CRELD2 Protein disulfide isomerase CRELD2 in Homo sapiens [Q6UXH1] (entries 1 to 262 of 525)

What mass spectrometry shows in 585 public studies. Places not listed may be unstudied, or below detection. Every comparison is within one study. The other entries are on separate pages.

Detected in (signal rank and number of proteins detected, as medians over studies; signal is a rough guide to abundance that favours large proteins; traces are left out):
* KURAMOCHI cells	no. 360 of 5100 (1 study)
* OVSAHO cells	no. 420 of 5000 (1 study)
* bone marrow plasma cells	no. 590 of 4900 (2 studies, 540 to 630)
* differentiated neural progenitor cells	no. 650 of 5900 (1 study)
* CaOV3 cells	no. 650 of 5000 (1 study)
* IGROV1 cells	no. 670 of 5200 (1 study)
* chorionic villus	no. 290 of 680 (1 study)
* low-density neutrophils	no. 780 of 3200 (1 study)
* placenta	no. 630 of 1600 (1 study)
* 2-cell embryo	no. 1200 of 6100 (1 study)
* RC-K8 cells	no. 1500 of 7800 (1 study)
* prostate tumor orthograft (Homo sapiens with Mus musculus)	no. 920 of 3000 (1 study)
* Calu-3 cells	no. 1500 of 7400 (2 studies, 1400 to 1600)
* retinal pigment epithelium	no. 1600 of 7100 (1 study)
* MelJuSo cells	no. 1600 of 6700 (1 study)
* choroid plexus organoids	no. 1500 of 6300 (1 study)
* HCT-15 cells	no. 1500 of 5900 (2 studies, 950 to 2100)
* colon organoids	no. 1700 of 6800 (1 study)
* pancreas	no. 1100 of 2600 (4 studies, 1000 to 1600)
* JHOC-5 cells	no. 1800 of 6900 (2 studies, 880 to 2700)
* foreskin fibroblasts	no. 1800 of 7200 (1 study)
* NCI-H2030 cells	no. 1700 of 6200 (1 study)
* Calu-3 cells (Homo sapiens with Severe acute respiratory syndrome coronavirus 2)	no. 1900 of 7400 (3 studies, 1100 to 4400)
* exocrine pancreas	no. 1700 of 5800 (2 studies, 1100 to 2400)
* LNCaP cells	no. 1900 of 6400 (4 studies, 1800 to 3200)
* blood outgrowth endothelial cells	no. 2100 of 8300 (1 study)
* SiHa cells (Homo sapiens with Human papillomavirus type 16)	no. 1500 of 3900 (1 study)
* myoblasts (Homo sapiens with Zika virus)	no. 1400 of 3300 (1 study)
* sperm	no. 1700 of 5000 (5 studies, 770 to 1800)
* lymphoma cell lines	no. 2300 of 9100 (1 study)
* Flp-In T-REx 293 cells	no. 2200 of 8300 (1 study)
* melanoma cells	no. 2100 of 7400 (1 study)
* A431 cells	no. 2200 of 8000 (2 studies, 1300 to 3000)
* MRC-5 cells (Homo sapiens with Simian adenovirus Y25 with Severe acute respiratory syndrome coronavirus 2)	no. 1900 of 5900 (1 study)
* cancer cell lines	no. 2100 of 7300 (1 study)
* liver endothelial cells	no. 2300 of 8400 (1 study)
* HFFF2 cells (Homo sapiens with Human betaherpesvirus 5)	no. 2000 of 6800 (1 study)
* IMR-90 cells	no. 2100 of 7500 (1 study)
* myoblasts	no. 1400 of 3400 (1 study)
* pleura	no. 1800 of 5500 (1 study)
* 22Rv1 cells	no. 1900 of 5600 (6 studies, 1100 to 4100)
* vertebra	no. 1900 of 5700 (1 study)
* pericytes (Homo sapiens with Severe acute respiratory syndrome coronavirus 2)	no. 2100 of 6500 (1 study)
* valve interstitial cells	no. 2200 of 7600 (1 study)
* blastocyst	no. 1900 of 5800 (1 study)
* pelvis	no. 1900 of 5400 (1 study)
* skull	no. 1900 of 5100 (1 study)
* lung	no. 2400 of 8800 (3 studies, 2000 to 4400)
* pancreatic β-like cell spheroids	no. 1300 of 2400 (1 study)
* AMO-1 cells	no. 1900 of 5300 (1 study)
* SW1990 cells	no. 2200 of 7000 (1 study)
* T cells	no. 1900 of 5300 (2 studies, 1600 to 2200)
* prostate cancer cells	no. 2400 of 8400 (2 studies, 2300 to 2600)
* OCI-AML3 cells	no. 1800 of 4500 (2 studies, 870 to 2700)
* 451Lu cells	no. 1700 of 4000 (1 study)
* jejunal mucosa	no. 2100 of 6400 (1 study)
* aortic endothelial cells	no. 2500 of 8600 (1 study)
* germinal vesicle oocytes	no. 2100 of 6000 (1 study)
* cardiac endothelial cells	no. 2500 of 8400 (1 study)
* RPMI-8226 cells	no. 2100 of 6200 (2 studies, 1600 to 2700)
* pancreatic islets	no. 1900 of 4700 (3 studies, 1000 to 3100)
* pancreatic tumor	no. 2500 of 8200 (2 studies, 1800 to 3200)
* mesenchymal stem cells	no. 2200 of 6300 (3 studies, 1900 to 3200)
* bronchoalveolar lavage fluid	no. 1200 of 2000 (1 study)
* HFFF2 cells	no. 2300 of 6700 (1 study)
* endothelial colony forming cells	no. 2600 of 8300 (1 study)
* HUVEC	no. 2400 of 7500 (4 studies, 1600 to 2900)
* Huh7 cells (Homo sapiens with Poliovirus)	no. 1200 of 1800 (1 study)
* lentoid bodies	no. 2700 of 8700 (1 study)
* pericytes (Homo sapiens with Human immunodeficiency virus 1 with Severe acute respiratory syndrome coronavirus 2)	no. 2300 of 6500 (1 study)
* thoracic aorta	no. 2400 of 6800 (1 study)
* lung endothelial cells	no. 2700 of 8500 (1 study)
* neutrophils	no. 1500 of 2700 (2 studies, 1100 to 1900)
* Huh7 cells (Homo sapiens with Dengue virus)	no. 1200 of 1800 (1 study)
* myotubes	no. 2000 of 4800 (1 study)
* EBC-1 cells	no. 2100 of 5000 (2 studies, 1400 to 2700)
* N/TERT-1 keratinocytes	no. 2400 of 6900 (1 study)
* SK-MEL-28 cells	no. 3100 of 11000 (1 study)
* HMC3 cells	no. 2700 of 8100 (2 studies, 2600 to 2700)
* colorectal tumor	no. 3000 of 10000 (1 study)
* HSMM-C3 cells	no. 1900 of 4100 (1 study)
* synovial fibroblasts	no. 1900 of 4100 (2 studies, 1100 to 2700)
* SNU-C5 cells (Homo sapiens with Escherichia coli)	no. 2900 of 9100 (1 study)
* embryoid bodies	no. 2600 of 7200 (1 study)
* kidney endothelial cells	no. 2800 of 8500 (1 study)
* brain endothelial cells	no. 2800 of 8500 (1 study)
* testis	no. 2300 of 5700 (1 study)
* CD8+ T cells	no. 1700 of 2900 (1 study)
* coronary artery endothelial cells	no. 2100 of 4700 (3 studies, 2000 to 2300)
* BJ-5ta cells	no. 2500 of 6400 (1 study)
* TT cells	no. 2800 of 8100 (1 study)
* Ewing sarcoma cells	no. 2700 of 7300 (1 study)
* SNU-C5 cells	no. 2800 of 8000 (1 study)
* SW48 cells	no. 1800 of 3400 (1 study)
* midbrain organoids	no. 2500 of 6300 (1 study)
* Kasumi-1 cells	no. 2100 of 4500 (2 studies, 1100 to 3100)
* luminal progenitor cells	no. 2400 of 5800 (1 study)
* colon	no. 2400 of 5800 (2 studies, 1700 to 3100)
* Merkel cell carcinoma xenograft tumor (Homo sapiens with Mus musculus)	no. 3300 of 11000 (1 study)
* bladder cancer cell lines	no. 2200 of 4900 (1 study)
* SCC13 cells	no. 2100 of 4400 (1 study)
* HFFF-TERT fibroblasts (Homo sapiens with human cytomegalovirus)	no. 2700 of 7300 (1 study)
* LS180 cells	no. 3300 of 11000 (1 study)
* iPSC-derived astrocytes (Homo sapiens with JC polyomavirus)	no. 2800 of 7600 (1 study)
* iPSC-derived midbrain dopaminergic neurons	no. 2700 of 6800 (2 studies, 2400 to 2900)
* Caco-2 cells (Homo sapiens with Severe acute respiratory syndrome coronavirus 2)	no. 2800 of 7400 (1 study)
* HPNE cells	no. 2300 of 4900 (1 study)
* A-498 cells	no. 2800 of 7400 (1 study)
* fibroblasts (Homo sapiens with human cytomegalovirus)	no. 2600 of 6600 (1 study)
* HUVEC-CS cells	no. 2500 of 5900 (1 study)
* cervical squamous cell carcinoma cells	no. 2600 of 6300 (1 study)
* SU.86.86 cells	no. 2900 of 7900 (1 study)
* NCH82 cells	no. 1700 of 2600 (1 study)
* U2OS cells	no. 2600 of 6400 (15 studies, middle half 2200 to 3100)
* MRC-5 cells	no. 2300 of 4700 (2 studies)
* dermal fibroblasts	no. 2300 of 5000 (7 studies, 1000 to 3400)
* LS174T cells	no. 2300 of 4700 (2 studies, 1900 to 2700)
* Huh7 cells (Homo sapiens with MERS coronavirus)	no. 2800 of 6900 (1 study)
* neural progenitor cells	no. 2900 of 7500 (2 studies, 2100 to 3700)
* exocrine pancreas parenchyma	no. 1700 of 2500 (1 study)
* BT40 cells	no. 2300 of 4600 (1 study)
* A2780 cells	no. 2900 of 7300 (3 studies, 1200 to 5200)
* monocyte-derived mature dendritic cells	no. 2100 of 3800 (1 study)
* iPSC-derived retinal pigment epithelium	no. 2900 of 7600 (1 study)
* SH-SY5Y cells	no. 2800 of 7100 (11 studies, middle half 2500 to 3400)
* TEX cells	no. 2800 of 6800 (1 study)
* cholangiocytes	no. 3000 of 7500 (1 study)
* SK-N-SH cells (Homo sapiens with Severe acute respiratory syndrome coronavirus 2)	no. 2300 of 4600 (1 study)
* gastric cancer cell lines	no. 3000 of 7500 (1 study)
* hepatic stellate cells	no. 2800 of 6400 (1 study)
* head and neck squamous cell carcinoma tumor	no. 3300 of 9200 (1 study)
* skin fibroblasts	no. 2300 of 4500 (6 studies, 1900 to 3000)
* ERα-CALUX cells	no. 2400 of 4700 (1 study)
* monocyte-derived macrophages	no. 2700 of 5700 (4 studies, 1800 to 3100)
* HT-1080 cells	no. 3200 of 8200 (3 studies, 2700 to 4300)
* MM.1S cells	no. 2700 of 5900 (7 studies, 1500 to 3300)
* renal proximal tubular epithelial cells (Homo sapiens with BK polyomavirus)	no. 2800 of 6400 (1 study)
* cytotrophoblast progenitor cells	no. 1900 of 2900 (1 study)
* pericytes	no. 2900 of 6500 (1 study)
* stem cell-derived islets	no. 2400 of 4700 (1 study)
* THP-1 cells	no. 2700 of 5900 (11 studies, middle half 2300 to 3100)
* HFFF-TERT fibroblasts (Homo sapiens with Human betaherpesvirus 5)	no. 3000 of 7000 (2 studies, 2900 to 3000)
* pancreatic cancer cell lines	no. 2100 of 3500 (1 study)
* glioblastoma primary cells	no. 2000 of 3200 (1 study)
* PANC-1 cells	no. 3200 of 7800 (3 studies, 2800 to 3400)
* BE(2)-C cells	no. 3100 of 7400 (1 study)
* Huh7 xenograft tumor (Homo sapiens with Mus musculus)	no. 2400 of 4400 (1 study)
* cultured adipocytes	no. 2800 of 6000 (1 study)
* Tig120 fibroblasts	no. 2100 of 3500 (1 study)
* Huh7 cells (Homo sapiens with Severe acute respiratory syndrome coronavirus 2)	no. 3200 of 7600 (1 study)
* NCI-H929 cells	no. 3400 of 8500 (1 study)
* Huh7 cells (Homo sapiens with SARS coronavirus)	no. 2900 of 6500 (1 study)
* SUM159PT cells	no. 2800 of 6000 (2 studies, 1900 to 3800)
* THP-1 macrophages	no. 2600 of 4900 (7 studies, 770 to 4100)
* BeWo b30 cells	no. 2300 of 4000 (1 study)
* renal proximal tubular epithelial cells	no. 3000 of 6400 (1 study)
* Hep3B2.1-7 cells	no. 3000 of 6600 (1 study)
* bone marrow mesenchymal stromal cells	no. 2800 of 5800 (1 study)
* Ewing sarcoma xenograft tumors (Homo sapiens with Mus musculus)	no. 2800 of 5600 (1 study)
* RKO cells	no. 3100 of 7000 (1 study)
* monocyte-derived mature dendritic cells (Homo sapiens with Human alphaherpesvirus 2)	no. 2300 of 3900 (1 study)
* dental pulp stem cells	no. 2500 of 4400 (1 study)
* lymphoblastoid cells	no. 2200 of 3600 (2 studies, 1600 to 2900)
* lung microvascular endothelial cells	no. 2500 of 4600 (1 study)
* PC-3 cells	no. 3300 of 7600 (3 studies, 1800 to 3900)
* keratinocytes	no. 2400 of 4000 (3 studies, 2000 to 3000)
* OCI-AML2 cells	no. 2500 of 4400 (2 studies, 1400 to 3600)
* metastatic pancreatic ductal adenocarcinoma tumor	no. 3200 of 7000 (1 study)
* iPSC-derived astrocytes	no. 3100 of 6800 (3 studies, 2900 to 4500)
* hepatocytes	no. 2600 of 4800 (4 studies, 1900 to 3100)
* OMM2.3 cells	no. 2200 of 3300 (1 study)
* trophectoderm-like cells	no. 3500 of 8600 (1 study)
* H4 cells	no. 2700 of 5100 (1 study)
* KM12C cells	no. 3200 of 6800 (1 study)
* SK-N-SH cells (Homo sapiens with Japanese encephalitis virus)	no. 2200 of 3200 (1 study)
* 3D bone model	no. 2200 of 3300 (1 study)
* MIA PaCa-2 cells	no. 2900 of 5700 (6 studies, 2300 to 3500)
* HaCaT cells (Homo sapiens with Human alphaherpesvirus 1)	no. 3100 of 6600 (1 study)
* ARPE-19 cells	no. 3500 of 8300 (1 study)
* mature monocyte-derived dendritic cells (Homo sapiens with human herpesvirus 2)	no. 2400 of 3800 (1 study)
* bone marrow mesenchymal progenitor cells	no. 2300 of 3500 (1 study)
* CuFi-5 cells	no. 2300 of 3700 (1 study)
* SK-N-SH cells	no. 2200 of 3300 (1 study)
* glioblastoma cells	no. 3600 of 8700 (2 studies, 3200 to 4000)
* NCI-H1650 cells	no. 2200 of 3300 (1 study)
* NCI-H1975 cells	no. 3500 of 7900 (1 study)
* SCC61 cells	no. 2200 of 3300 (1 study)
* LP-1 cells	no. 3500 of 8100 (1 study)
* primary hepatocytes	no. 2900 of 5400 (2 studies, 2800 to 2900)
* kidney	no. 2500 of 4200 (2 studies, 1400 to 3700)
* Caco-2 cells	no. 3300 of 7100 (2 studies, 2800 to 3800)
* kidney tubular epithelial cells	no. 3800 of 9200 (1 study)
* OVCAR-8 cells	no. 3200 of 6600 (1 study)
* U-937 cells	no. 3000 of 5800 (5 studies, 2200 to 3300)
* HAP1 cells	no. 3300 of 7100 (8 studies, middle half 2900 to 3600)
* jejunal enterocytes	no. 3100 of 6200 (1 study)
* fibroblasts (Homo sapiens with Murine respirovirus)	no. 3400 of 7300 (1 study)
* T-REx-293 cells	no. 3800 of 8900 (1 study)
* OCI-Ly1 cells	no. 3500 of 7900 (1 study)
* U1 cells (Homo sapiens with Human immunodeficiency virus 1)	no. 3200 of 6400 (1 study)
* BT-549 cells	no. 3300 of 7000 (3 studies, 2300 to 4800)
* HL-60 cells	no. 3000 of 5500 (2 studies, 2600 to 3400)
* HEK293 cells	no. 3400 of 7100 (24 studies, middle half 2700 to 4200)
* Mono-Mac-6 cells	no. 3100 of 6000 (1 study)
* KMS-34 cells	no. 2800 of 4700 (1 study)
* NCI-H1568 cells	no. 3400 of 7200 (1 study)
* iPSC-derived neural cells	no. 3700 of 8300 (1 study)
* DLD-1 cells	no. 2500 of 3800 (5 studies, 1500 to 5900)
* HPAF-II cells	no. 2900 of 4900 (1 study)
* mesangial cells	no. 3400 of 6800 (1 study)
* OPM-2 cells	no. 3700 of 8100 (1 study)
* jejunal enteroids	no. 3400 of 6700 (1 study)
* nasal epithelium ALI culture (Homo sapiens with Severe acute respiratory syndrome coronavirus 2)	no. 2700 of 4300 (1 study)
* RH36 cells	no. 2700 of 4300 (1 study)
* SIG-M5 cells	no. 3200 of 5800 (1 study)
* urothelial tumor cells	no. 2500 of 3700 (1 study)
* mammary xenograft tumor (Homo sapiens with Mus musculus)	no. 3700 of 8100 (1 study)
* HPAC cells	no. 3300 of 6100 (1 study)
* monocyte-derived mature dendritic cells (Homo sapiens with Human alphaherpesvirus 1)	no. 2600 of 3900 (1 study)
* T47D cells	no. 2600 of 3800 (3 studies, 2400 to 3500)
* colon mucosa	no. 2700 of 4200 (1 study)
* induced pluripotent stem cells	no. 3700 of 7800 (8 studies, middle half 2500 to 4700)
* T-ALL cells	no. 3600 of 7500 (1 study)
* astrocytes (Homo sapiens with Human immunodeficiency virus 1 with Severe acute respiratory syndrome coronavirus 2)	no. 3100 of 5600 (1 study)
* iPSC-derived cardiomyocytes	no. 3400 of 6500 (3 studies, 3100 to 4600)
* liver	no. 3000 of 5200 (10 studies, middle half 2700 to 3500)
* Huh7 cells	no. 3700 of 7600 (7 studies, 2000 to 4300)
* iPSC-derived neuronal cells	no. 3700 of 7600 (1 study)
* ovarian clear cell carcinoma cells	no. 3300 of 6100 (1 study)
* hTERT RPE-1 cells	no. 3700 of 7800 (2 studies, 2600 to 4900)
* pancreatic stroma	no. 3100 of 5300 (1 study)
* N/TERT keratinocytes	no. 2900 of 4700 (1 study)
* astrocytes (Homo sapiens with Severe acute respiratory syndrome coronavirus 2)	no. 3200 of 5600 (1 study)
* NCI-H660 cells	no. 4100 of 9500 (1 study)
* SW620 cells	no. 3600 of 7300 (2 studies, 3300 to 4000)
* iPSC-derived dopaminergic neurons	no. 4000 of 8800 (1 study)
* LX-2 cells	no. 3600 of 7300 (2 studies, 3600 to 3700)
* aortic valve	no. 2600 of 3800 (1 study)
* Flp-In 293 cells	no. 3700 of 7700 (1 study)
* GP2d cells	no. 3400 of 6200 (1 study)
* ML-2 cells	no. 3200 of 5800 (1 study)
* NB4 cells	no. 3300 of 6000 (1 study)
* MCF-7 cells	no. 3600 of 7200 (13 studies, middle half 2500 to 4000)
* liver spheroids	no. 3300 of 5900 (1 study)
* A375 cells	no. 3700 of 7400 (4 studies, 3000 to 4500)
* A549-ACE2 cells	no. 3300 of 5700 (2 studies, 3100 to 3400)
* umbilical vein endothelial cells	no. 3200 of 5600 (4 studies, 1100 to 4000)
* aortic smooth muscle cells	no. 3100 of 5300 (1 study)
* HFF-1 cells	no. 3700 of 7200 (2 studies, 3600 to 3700)
* fibroblasts	no. 3600 of 7000 (4 studies, 3300 to 4200)
* 1BR3-hTERT cells	no. 3700 of 7400 (1 study)
* PLB-985 cells	no. 3300 of 5900 (1 study)
* osteoblasts	no. 3700 of 7100 (1 study)
* THP-1 macrophages (Homo sapiens with Vaccinia virus)	no. 3700 of 7200 (1 study)
* 143B cells	no. 2900 of 4500 (1 study)
* A549-ACE2 cells (Homo sapiens with Severe acute respiratory syndrome coronavirus 2)	no. 3300 of 5700 (2 studies, 3200 to 3400)
* SK-MEL-147 cells	no. 3900 of 8000 (1 study)
* occipital artery	no. 2900 of 4200 (1 study)
* GAMG cells	no. 3600 of 6600 (1 study)
* A549 cells (Homo sapiens with Influenza A virus)	no. 4100 of 8800 (2 studies, 4100 to 4200)
* brain microvascular endothelial cells	no. 3600 of 6500 (2 studies, 2900 to 4200)
* 293T cells	no. 3900 of 7600 (1 study)